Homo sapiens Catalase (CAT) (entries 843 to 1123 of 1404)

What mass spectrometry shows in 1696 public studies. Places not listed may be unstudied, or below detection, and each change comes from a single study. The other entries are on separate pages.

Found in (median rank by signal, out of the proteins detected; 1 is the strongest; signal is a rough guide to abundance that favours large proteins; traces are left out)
* NLF cells — rank 1700 of 3600 (1 study)
* iPSC-derived midbrain dopaminergic neurons — rank 2400 of 6800 (2 studies, 2200 to 2600)
* NBL-S cells — rank 1800 of 3900 (1 study)
* neural stem cell spheroids — rank 1500 of 2600 (1 study)
* placenta barrier model — rank 2500 of 7000 (1 study)
* occipital cortex — rank 1800 of 3800 (1 study)
* KM12 cells — rank 2200 of 5500 (2 studies, 1800 to 2600)
* LP-1 cells — rank 2700 of 8100 (1 study)
* SNU-C5 cells (Homo sapiens with Escherichia coli) — rank 2900 of 9100 (1 study)
* amnion — rank 1400 of 2100 (1 study)
* SK-MEL-28 cells — rank 1700 of 3100 (1 study)
* SNU-C5 cells — rank 2800 of 8000 (1 study)
* epithelial cells — rank 1700 of 2900 (1 study)
* AC16 cells (Homo sapiens with Severe acute respiratory syndrome coronavirus 2) — rank 2100 of 4400 (1 study)
* WM-266-4 cells — rank 1600 of 2500 (1 study)
* HFE145 cells — rank 1500 of 2400 (1 study)
* KURAMOCHI cells — rank 2300 of 5100 (1 study)
* HSC-6 cells — rank 1800 of 3200 (1 study)
* intracellular in epithelial cells (Pseudomonas aeruginosa with Homo sapiens) — rank 2100 of 4200 (1 study)
* HD-MB03 cells — rank 2100 of 4300 (2 studies, 1600 to 2600)
* N/TERT keratinocytes — rank 2200 of 4700 (1 study)
* Panc 10.05 cells — rank 2400 of 5500 (1 study)
* PNT1A cells — rank 2300 of 5300 (1 study)
* NCI-H2030 cells — rank 2400 of 5600 (2 studies, 2100 to 2700)
* BE(2)-C cells — rank 2400 of 5400 (2 studies, 2100 to 2600)
* LX-2 cells — rank 2800 of 7300 (2 studies, 2400 to 3200)
* LN-18 cells — rank 1600 of 2300 (1 study)
* UPMM3 cells — rank 1900 of 3200 (1 study)
* double-positive cells — rank 2600 of 5800 (1 study)
* H4 neuroglioma cells — rank 2100 of 3500 (1 study)
* neurons — rank 2700 of 5800 (1 study)
* sensorimotor cortex — rank 2000 of 3200 (1 study)
* HLE-B3 cells — rank 2500 of 4600 (1 study)
* OVCAR-8 cells — rank 2900 of 6000 (3 studies, 1600 to 2900)
* middle temporal gyrus — rank 2100 of 3200 (1 study)
* hippocampal graft (Homo sapiens with Mus musculus) — rank 3200 of 7600 (1 study)
* NCI-H660 cells — rank 3600 of 9500 (1 study)
* induced pluripotent stem cells — rank 3300 of 7800 (9 studies, middle half 2900 to 3900)
* embryonic stem cells — rank 3700 of 9000 (3 studies, 2500 to 3900)
* iPSC-derived podocytes — rank 2300 of 3400 (1 study)
* germinal vesicle oocytes — rank 3100 of 6000 (1 study)
* embryoid bodies — rank 3400 of 7200 (1 study)
* neural stem cells — rank 3700 of 8400 (2 studies, 1100 to 6300)
* HK-2 cells (Homo sapiens with Severe acute respiratory syndrome coronavirus 2) — rank 2800 of 4300 (1 study)
* SK-N-BE(2)-C cells — rank 3000 of 4700 (1 study)
* blastocyst — rank 3600 of 5800 (1 study)

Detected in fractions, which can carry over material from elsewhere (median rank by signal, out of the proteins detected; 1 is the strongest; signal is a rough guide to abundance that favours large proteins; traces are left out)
* blood, depleted of abundant proteins — rank 5 of 710 (1 study)
* PLB-985 cells, extracellular vesicles — rank 16 of 1500 (1 study)
* PLB-985 cells, extracellular vesicles (Homo sapiens with Aspergillus fumigatus) — rank 17 of 1500 (1 study)
* neutrophils, neutrophil extracellular traps — rank 12 of 640 (1 study)
* red blood cells, membranes — rank 16 of 770 (2 studies, 14 to 17)
* liver, low-speed pellet — rank 34 of 3600 (1 study)
* neutrophils, cytosol — rank 20 of 980 (2 studies, 18 to 21)
* red blood cells, membrane vesicles — rank 15 of 410 (1 study)
* spinal microtissues, culture medium — rank 25 of 830 (1 study)
* hemodialysis filter membrane eluate, eluate — rank 28 of 1000 (1 study)
* liver, RIPA-soluble fraction — rank 42 of 2200 (1 study)
* K562 cells, mitochondria — rank 55 of 3100 (1 study)
* 3D bone model, culture medium — rank 49 of 2300 (1 study)
* cerebral organoids, extracellular vesicles — rank 37 of 1300 (1 study)
* liver, mitochondria — rank 23 of 480 (1 study)
* HepG2 cells, mitochondria — rank 52 of 1700 (1 study)
* retinal pigment epithelium, mitochondria-enriched fraction — rank 84 of 4100 (1 study)
* lung, soluble fraction — rank 66 of 2300 (1 study)
* bone marrow, extracellular vesicles — rank 46 of 950 (1 study)
* HL-60 cells, SMA-resistant membranes — rank 58 of 1400 (1 study)
* K562 cells, mitochondria insoluble fraction — rank 89 of 2700 (1 study)
* liver, microsomes — rank 110 of 3800 (1 study)
* Brodmann area 39 cortex, sarkosyl-insoluble fraction — rank 61 of 1200 (1 study)
* skin, amyloid fibril extract — rank 77 of 1900 (1 study)
* cerebral organoids, culture medium — rank 16 of 79 (1 study)
* primary hepatocytes, culture medium — rank 54 of 870 (1 study)
* skin, cellular extract — rank 71 of 1500 (1 study)
* kidney tubulointerstitium, cellular fraction — rank 84 of 2000 (1 study)
* MOLM-13 cells, mitochondria — rank 87 of 2100 (1 study)
* liver, RIPA-insoluble fraction — rank 75 of 1600 (1 study)
* liver, S9 fraction — rank 56 of 850 (1 study)
* HL-60 cells, culture medium — rank 23 of 110 (1 study)
* K562 cells, SMA-resistant membranes — rank 59 of 710 (1 study)
* leukocyte- and platelet-rich fibrin, culture medium — rank 68 of 900 (1 study)
* cingulate gyrus, sarkosyl-insoluble fraction — rank 75 of 1100 (1 study)
* DOK cells, migrasomes — rank 110 of 2300 (1 study)
* LNCaP cells, extracellular vesicles — rank 160 of 3800 (1 study)
* glomerulus, cellular fraction — rank 130 of 2300 (1 study)
* stromal vascular fraction, extracellular vesicles — rank 55 of 390 (1 study)
* fibroblasts, mitochondria-enriched membranes — rank 160 of 3100 (1 study)
* angular gyrus, sarkosyl-insoluble fraction — rank 250 of 7500 (1 study)
* NALM-6 cells, SMA-resistant membranes — rank 69 of 580 (1 study)
* PC-3 cells, extracellular vesicles — rank 180 of 3600 (1 study)
* saliva, extracellular vesicles — rank 88 of 900 (2 studies, 73 to 100)
* platelets, secretome — rank 130 of 1900 (1 study)
* gastric mucus, mucus — rank 92 of 970 (1 study)
* adipocytes, mitochondria — rank 140 of 2000 (1 study)
* PC-3 cells, membranes — rank 210 of 4600 (1 study)
* fibroblasts, mitochondria — rank 150 of 2300 (1 study)
* monocyte-derived macrophages, cell surface — rank 100 of 890 (1 study)
* circulating angiogenic cells, culture medium — rank 120 of 1100 (1 study)
* colorectal cancer organoids, culture medium — rank 230 of 3700 (1 study)
* blood plasma, extracellular vesicles — rank 100 of 740 (7 studies, 40 to 380)
* U937 cells, culture medium — rank 180 of 2100 (1 study)
* salivary pellicle, 3-min pellicle — rank 77 of 350 (1 study)
* OMM2.5 cells, extracellular vesicles — rank 160 of 1600 (1 study)
* wound fluid, peptide fraction (<30 kDa filtrate) — rank 120 of 840 (1 study)
* hippocampus, lysis buffer extract — rank 290 of 4300 (1 study)
* HEK293T cells, REEP5-positive ER membrane vesicles — rank 280 of 3700 (1 study)
* U2OS cells, mitochondria — rank 210 of 2100 (1 study)
* HCT116 cells, membranes — rank 290 of 3800 (1 study)
* metastatic melanoma tissue, extracellular vesicles — rank 380 of 6000 (1 study)
* iPSC-derived cortical neurons, insoluble fraction — rank 280 of 3200 (1 study)
* glioblastoma cells, mitochondria-associated membranes — rank 430 of 7500 (1 study)
* MDA-MB-231 cells, exosomes — rank 120 of 530 (1 study)
* MCF7 cells, extracellular vesicles — rank 270 of 2600 (1 study)
* platelets, extracellular vesicles — rank 160 of 810 (1 study)
* THP-1 macrophages, culture medium — rank 180 of 1100 (2 studies)
* bronchoalveolar lavage fluid, depleted of abundant proteins — rank 220 of 1700 (1 study)
* blood serum, depleted of abundant proteins — rank 190 of 1100 (2 studies, 100 to 270)
* K562 cells, lysosomes — rank 340 of 3700 (1 study)
* urine, extracellular vesicles — rank 220 of 1500 (3 studies, 170 to 750)
* activated naive B cells, organelles — rank 120 of 470 (1 study)
* frontal cortex, sarkosyl-insoluble fraction — rank 150 of 720 (1 study)
* MOLM-14 cells, extracellular vesicles — rank 320 of 2800 (1 study)
* THP-1 cells, culture medium — rank 260 of 2000 (1 study)
* iPSC-derived motor neurons, synaptosomes — rank 340 of 3300 (1 study)
* LS1034 cells, culture medium — rank 450 of 5700 (1 study)
* skin, soluble ECM extract — rank 160 of 700 (1 study)
* MRC-5 cells, extracellular vesicles — rank 190 of 860 (2 studies, 130 to 240)
* MDA-MB-231 cells, membranes — rank 420 of 4300 (1 study)
* umbilical vein endothelial cells, mitochondria — rank 340 of 2900 (1 study)
* THP-1 macrophages, lipid droplets — rank 260 of 1600 (1 study)
* ARPE-19 cells, early endosomes — rank 330 of 2600 (1 study)
* breast adipose tissue, extracellular vesicles — rank 310 of 2300 (1 study)
* MDA-MB-468 cells, culture medium — rank 320 of 2400 (1 study)
* appendix, lysosome-enriched fraction — rank 300 of 2100 (1 study)
* aorta, whole extract — rank 230 of 1200 (1 study)
* Jurkat cells, SMA-resistant membranes — rank 260 of 1500 (1 study)
* HEK293T cells, microsomes — rank 530 of 6400 (1 study)
* iPSC-derived astrocytes, extracellular vesicles — rank 410 of 3600 (1 study)
* U2OS cells, mitochondria-enriched membranes — rank 420 of 3900 (1 study)
* aorta, anion exchange late peak — rank 230 of 1200 (1 study)
* MEG-01 cells, secretome — rank 330 of 2300 (1 study)
* hippocampus, RIPA buffer extract — rank 440 of 4200 (1 study)
* K562 cells, NP-40-soluble fraction — rank 510 of 5400 (1 study)
* cerebrospinal fluid, depleted of abundant proteins — rank 270 of 1500 (2 studies, 160 to 370)
* spinal cord, synaptoneurosomes — rank 530 of 5500 (1 study)
* MCF7 cells, membrane and organelle fraction — rank 310 of 1800 (1 study)
* dermis, salt-extractable matrix — rank 180 of 640 (1 study)
* SK-BR-3 cells, membranes — rank 370 of 2500 (1 study)
* Huh7 cells, cytoplasm — rank 570 of 5700 (1 study)
* brain microvascular endothelial cells, culture medium — rank 320 of 1700 (1 study)
* LAPC-4 cells, extracellular vesicles — rank 580 of 5600 (1 study)
* retina, lysis buffer extract — rank 520 of 4400 (1 study)
* blood plasma, depleted of abundant proteins — rank 250 of 1000 (13 studies, middle half 180 to 280)
* adipocytes, extracellular vesicles — rank 240 of 920 (1 study)
* HEK293 cells, mitochondria — rank 440 of 3100 (6 studies, 240 to 690)
* ascites, extracellular vesicles — rank 310 of 1500 (1 study)
* U2OS cells, SDS-insoluble fraction — rank 260 of 1000 (1 study)
* HPDE cells, culture medium — rank 370 of 2000 (1 study)
* stomach, ultrafiltrate below 10 kDa — rank 350 of 1700 (1 study)
* HepG2 cells, culture medium — rank 290 of 1100 (1 study)
* N/TERT keratinocytes, cell surface — rank 460 of 2800 (1 study)
* A549 cells, late endosomes (Homo sapiens with Influenza A virus) — rank 740 of 7200 (1 study)
* HEK293T cells, SEC61b-positive ER membrane vesicles — rank 370 of 1700 (1 study)
* K562 cells, lysosomal insoluble fraction — rank 540 of 3600 (1 study)
* lung, insoluble fraction — rank 340 of 1400 (1 study)
* cancer-associated fibroblasts, culture medium — rank 590 of 4100 (1 study)
* colorectal cancer cell lines, culture medium — rank 600 of 4100 (1 study)
* kidney organoids, cellular fraction — rank 600 of 4100 (1 study)
* MDA-MB-231 cells, mitochondria — rank 430 of 2100 (1 study)
* TOM-1 cells, cell surface — rank 470 of 2300 (1 study)
* HL-60 cells, nucleus — rank 360 of 1300 (1 study)
* kidney organoids, extracellular matrix — rank 590 of 3500 (1 study)
* aorta, anion exchange early peak — rank 350 of 1200 (1 study)
* MCF-12F cells, mitochondria — rank 460 of 2100 (1 study)
* retina, RIPA buffer extract — rank 710 of 4600 (1 study)
* frontal cortex, aggregate-depleted supernatant — rank 410 of 1500 (1 study)
* iPSC-derived astrocytes, extracellular vesicles (Homo sapiens with JC polyomavirus) — rank 640 of 3600 (1 study)
* KG-1a cells, SMA-resistant membranes — rank 550 of 2700 (1 study)
* A549 cells, early endosomes (Homo sapiens with Influenza A virus) — rank 920 of 7400 (1 study)
* HEK293T cells, gel filtration complex fractions — rank 420 of 1500 (1 study)
* U2OS cells, mitochondrial membranes — rank 650 of 3600 (1 study)
* cerebral cortex, synaptoneurosomes — rank 820 of 5400 (1 study)
* K562 cells, mitochondria soluble fraction — rank 520 of 2200 (1 study)
* adipocytes, culture medium — rank 450 of 1600 (1 study)
* HEK293F cells, microsomes — rank 670 of 3500 (1 study)
* PANC-1 cells, extracellular vesicles — rank 570 of 2500 (1 study)
* SH-SY5Y cells, mitochondria — rank 620 of 3000 (1 study)
* mesenchymal stromal cells, extracellular vesicles — rank 530 of 2200 (1 study)
* aorta, heparin cation exchange peak — rank 500 of 1900 (1 study)
* HCT116 cells, cytoplasm — rank 630 of 3000 (2 studies, 340 to 920)
* umbilical vein endothelial cells, mitochondria (Homo sapiens with Acinetobacter baumannii) — rank 590 of 2600 (1 study)
* T47D cells, mitochondria — rank 540 of 2100 (1 study)
* white matter, extracellular vesicles — rank 700 of 3500 (1 study)
* PANC-1 cells, culture medium — rank 560 of 2200 (2 studies, 470 to 650)
* pancreatic cancer cell lines, culture medium — rank 780 of 4100 (1 study)
* HAP1 cells, mitochondria — rank 650 of 2700 (1 study)
* BV-173 cells, cell surface — rank 630 of 2500 (1 study)
* glioblastoma cells, culture medium — rank 610 of 2300 (1 study)
* LoVo cells, culture medium — rank 590 of 2100 (1 study)
* ARPE-19 cells, late endosomes — rank 630 of 2400 (1 study)
* trophectoderm stem cells, nanovesicles — rank 590 of 2100 (1 study)
* SUP-B15 cells, cell surface — rank 640 of 2300 (1 study)
* brain, sarkosyl-insoluble fraction — rank 660 of 2500 (1 study)
* C-33 A cells, cytoplasm — rank 640 of 2300 (1 study)
* HEK293T cells, mitochondria — rank 720 of 2900 (1 study)
* myotubes, culture medium — rank 690 of 2500 (1 study)
* HEK293 cells, soluble fraction — rank 920 of 4300 (1 study)
* cerebral cortex, microvessels — rank 1100 of 6100 (1 study)
* fibroblasts, organelles — rank 1300 of 6700 (1 study)
* MDA-MB-231 cells, culture medium — rank 850 of 3000 (1 study)
* lung cancer cell lines, culture medium — rank 1000 of 4100 (1 study)
* HBEC34-KT cells, culture medium — rank 1100 of 5000 (1 study)
* fibroblasts, organelles (Homo sapiens with Murine respirovirus) — rank 1300 of 6700 (1 study)
* ASC52telo cells, extracellular vesicles — rank 1000 of 3700 (1 study)
* Jurkat cells, extracellular vesicles — rank 1100 of 4600 (1 study)
* HEK293F cells, cytoplasm — rank 1300 of 5700 (1 study)
* BEAS-2B cells, cytoplasm — rank 1000 of 3800 (1 study)
* BLaER1 cells, chromatin — rank 1200 of 4800 (1 study)
* engineered vascular tissue, soluble extract — rank 1600 of 8100 (1 study)
* NB-EBC1 cells, plasma membrane — rank 1200 of 5000 (1 study)
* bronchial epithelial cells, mucus — rank 1100 of 4000 (1 study)
* fibroblasts, nucleus (Homo sapiens with Murine respirovirus) — rank 1500 of 6600 (1 study)
* nasal epithelial cells, mucus — rank 1200 of 4000 (1 study)
* fibroblasts, nucleus — rank 1500 of 6600 (1 study)
* SW480 cells, culture medium — rank 1300 of 5100 (1 study)
* neuroblastoma xenograft, plasma membrane — rank 1200 of 4300 (1 study)
* foreskin fibroblasts, cytoplasm — rank 1500 of 5900 (1 study)
* fibroblasts, cytosol — rank 1800 of 6100 (1 study)

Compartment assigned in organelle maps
* peroxisome — Flp-In 293 cells, MRC-5 cells, fibroblasts, U2OS cells, liver, HEK293 cells, iNeurons, iPSC-CMs, CFBE41o- cells

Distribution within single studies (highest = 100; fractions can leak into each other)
* haematopoietic and lymphoid cancer cell lines 100, large intestine cancer cell lines 78, breast cancer cell lines 74, liver cancer cell lines 70, down to thyroid cancer cells 32
* HBMEC/ciB cells crude membranes 100, HBMEC/ciB cells plasma membrane 79, hCMEC/D3 cells plasma membrane 52, hCMEC/D3 cells crude membranes 50
* HCC1569 cells 100, SK-BR-3 cells 93, HCC70 cells 90, HCC1187 cells 80, down to LCC2 cells 56
* T47D cells 100, SUM149PT cells 71, HCC1143 cells 67, HCC1419 cells 61, down to CAL-51 cells 44
* MDA-MB-468 cells 100, HCC1937 cells 46, HCC2157 cells 44, MDA-MB-231 cells 43, down to SUM185PE cells 34
* hepatocytes 100, Kupffer cells 18, hepatic stellate cells 2, liver sinusoidal endothelial cells 2
* foreskin fibroblasts 100, embryoid bodies 25, induced pluripotent stem cells 25
* HT-29 cells 100, RKO cells 31, induced pluripotent stem cells 18
* foreskin fibroblasts 100, embryoid bodies 30, embryonic stem cells 23
* foreskin fibroblasts 100, embryoid bodies 44, embryonic stem cells 42
* A-498 cells 100, Caki-2 cells 24, ACHN cells 22, Caki-1 cells 15, down to ECRF24 cells 6
* TOM-1 cells cell surface 100, BV-173 cells cell surface 73, SUP-B15 cells cell surface 69, REH cells cell surface 39, down to EBV B lymphoblastoid cells cell surface 7
* BT-20 cells 100, HCC1937 cells 47, T47D cells 27, MCF7 cells 18, down to MDA-MB-415 cells 12
* MM1 cells 100, Mono-Mac-6 cells 50, PLB-985 cells 48, MM6 cells 39, down to SD-1 cells 2
* G-361 cells 100, RPMI-7951 cells 83, SK-MEL-1 cells 72, A375 cells 72, down to SK-MEL-3 cells 37
* COG-LL-394h cells 100, COG-LL-402h cells 99, MHH-CALL-3 cells 98, Kasumi-10 cells 87, down to HPB-ALL cells 26
* TT cells 100, KYSE-270 cells 88, SU.86.86 cells 45, COR-L24 cells 25
* Hs 766T cells 100, AsPC-1 cells 11, MIA PaCa-2 cells 7, PL45 cells 3
* foreskin fibroblasts 100, 2102Ep cells 2
* SK-BR-3 cells membranes 100, Caco-2 cells membranes 20, PNT2 cells membranes 20
* NUGC cells 100, MKN cells 93, HFE cells 17
* HUVEC 100, iPSC-derived endothelial cells 55, induced pluripotent stem cells 14
* fractions of trophectoderm stem cells: nanovesicles 100, whole 29
* SK-N-AS cells 100, Jurkat cells 83, CAL-33 cells 65, HEK293T cells 45
* Hep3B cells 100, HepG2 cells 85, PLC/PRF/5 cells 76, HuH-1 cells 76, down to PH5CH hepatocytes 8
* K562 cells 100, NCI-H1975 cells 69, SK-MEL-2 cells 58, A431 cells 39, down to LPS141 cells 16
* PANC-1 cells 100, SW1990 cells 88, AsPC-1 cells 62, HPAC cells 45, down to Panc 10.05 cells 26
* LNCaP cells 100, HepG2 cells 86, GAMG cells 54, Jurkat cells 51, down to RKO cells 8
* Hep3B cells 100, HepG2 cells 85, HuH-1 cells 77, PLC/PRF/5 cells 76, down to PH5CM-LTb1 cells 7
* NCI-H1437 cells culture medium 100, NCI-H1975 cells culture medium 50, NCI-H23 cells culture medium 40
* fractions of blood plasma: extracellular vesicles 100, depleted of abundant proteins 8, whole 8
* GIN28 cells 100, astrocytes 77, GIN8 cells 50, GIN31 cells 18
* PANC-1 cells 100, PANC-1 and stellate cell co-culture 100, pancreatic stellate cells 19
* IGROV1 cells 100, SK-OV-3 cells 96, NIH:OVCAR-3 cells 90, JHOC-5 cells 47, down to KURAMOCHI cells 21
* red blood cells 100, reticulocytes 48, bone marrow reticulocytes 25
* red blood cells 100, blood plasma 3, dermal interstitial fluid 2
* NOMO-1 cells 100, MOLM-16 cells 33, K562 cells 10
* BT-549 cells 100, MDA-MB-231 cells 60, MCF10A cells 23
* fractions of HEK293T cells: REEP5-positive ER membrane vesicles 100, microsomes 44, whole 20
* fractions of HEK293T cells: SEC61b-positive ER membrane vesicles 100, microsomes 45, whole 21
* fractions of aorta: anion exchange late peak 100, whole extract 74, heparin cation exchange peak 33
* fractions of MDA-MB-231 cells: motile vesicles 100, large extracellular vesicles 74, blebbisomes 41, small extracellular vesicles 5

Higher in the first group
* human 1BR3-hTERT immortalized fibroblasts | 6 Gy irradiation (48 h) vs untreated, in PBRM1 knockout cells | 1.7-fold (n=2)
* human 22Rv1 prostate cancer cells vs human RWPE-1 benign prostate epithelial cells | 22Rv1 prostate cancer cells vs benign RWPE-1 cells, both in MEM | 4.1-fold (n=3)
* human A375 melanoma cells | A922500 (DGAT1 inhibitor, 72 h) vs untreated | 1.8-fold (n=3)
* extracellular vesicles isolated from human amniotic fluid | term vs second trimester gestation | 2.9-fold (n=6)
* human ASC/TERT1 adipose-derived mesenchymal stem cells carrying an empty vector | osteogenic induction for 14 days vs growth medium (day 0), mock control cells | 1.6-fold (n=3)
* human ASC/TERT1 adipose-derived mesenchymal stem cells carrying a control shRNA vector | osteogenic induction for 14 days vs growth medium (day 0), control shRNA cells | 1.9-fold (n=3)
* blood plasma fractions of elderly patients after depletion of abundant proteins | activated platelet-rich plasma vs platelet-poor plasma | 3.3-fold (n=32)
* high-abundance-protein-depleted serum from adult humans | COVID-19 patients vs healthy controls | 1.4-fold (n=7)
* serum of patients undergoing elective major surgery | end of surgery vs before surgery | 4.9-fold (n=20)
* serum of patients undergoing elective major surgery | first postoperative day vs before surgery | 2.2-fold (n=20)
* serum from human adults | ARDS vs healthy controls | 2.8-fold (n=5)